Title: Saccharomyces cerevisiae MPS3 (Spindle pole body assembly component MPS3)

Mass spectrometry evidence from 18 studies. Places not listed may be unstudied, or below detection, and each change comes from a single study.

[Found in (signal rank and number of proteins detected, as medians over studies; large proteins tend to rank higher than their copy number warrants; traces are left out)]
- meiotic cells; #1100 of 2600 (1 study)
- cultured cells; #2200 of 3900 (9 studies, middle half 1900 to 2300)

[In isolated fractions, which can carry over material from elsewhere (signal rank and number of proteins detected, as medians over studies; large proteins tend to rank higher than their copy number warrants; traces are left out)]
- cultured cells, vacuolar membrane; #680 of 2600 (1 study)
- cultured cells, nucleus; #990 of 3400 (1 study)

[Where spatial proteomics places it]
- nuclear envelope; yeast cells

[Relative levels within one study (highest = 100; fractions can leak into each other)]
- fractions of cultured cells: ER membranes, Rtn1 immunoisolation 100, carbonate-washed membranes 48, crude membranes 18, whole 13
- fractions of cultured cells: 6,000 g pellet 100, 3,000 g pellet 49, 1,000 g pellet 25, 12,000 g pellet 24

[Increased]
- tunicamycin (4 h) vs untreated [wild-type Saccharomyces cerevisiae cells grown in SCD medium]: quantified only in WT tunicamycin 4 h (n=4)

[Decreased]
- nitrogen limitation (C/N 50) vs carbon limitation [Saccharomyces cerevisiae chemostat cultures at dilution rate 0.2 per hour]: 1.3-fold (n=2)
- Zeocin vs untreated, in wild-type cells [chromatin fraction of alpha-factor G1-arrested Saccharomyces cerevisiae cells]: 1.6-fold (n=3)
- atg13 deletion vs wild type, both under nitrogen starvation [Saccharomyces cerevisiae W303-derived yeast cells]: 2-fold (n=3)
- atg13 pho81 double deletion vs wild type, both under nitrogen starvation [Saccharomyces cerevisiae W303-derived yeast cells]: 2-fold (n=3)

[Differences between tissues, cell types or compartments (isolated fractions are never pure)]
- Elo3-isolated ER membranes vs whole cell lysate [Saccharomyces cerevisiae cells expressing Elo3 bait grown in SCD complete medium]: 14-fold higher (n=3)
- Rtn1-isolated ER membranes vs whole cell lysate [Saccharomyces cerevisiae cells expressing Rtn1 bait grown in SCD complete medium]: 8-fold higher (n=3)

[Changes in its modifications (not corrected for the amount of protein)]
- S44 phosphorylation (P47069): nitrogen starvation vs exponential growth, wild type [Saccharomyces cerevisiae wild-type cells grown in synthetic dextrose complete medium]: 1.8-fold lower (n=6)